**PDCD10 (Programmed cell death 10), Canis lupus**

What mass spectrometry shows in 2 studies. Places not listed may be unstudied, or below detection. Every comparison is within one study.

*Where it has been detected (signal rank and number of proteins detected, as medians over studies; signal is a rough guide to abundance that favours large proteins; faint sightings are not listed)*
• endothelial colony-forming cells: no. 2300 of 7200 (1 study)

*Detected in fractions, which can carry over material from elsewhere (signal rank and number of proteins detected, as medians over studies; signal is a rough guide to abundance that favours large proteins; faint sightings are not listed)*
• jejunum, mucus: no. 740 of 3500 (1 study)
• ileum, mucus: no. 800 of 3100 (1 study)
• cecum, mucus: no. 800 of 2700 (1 study)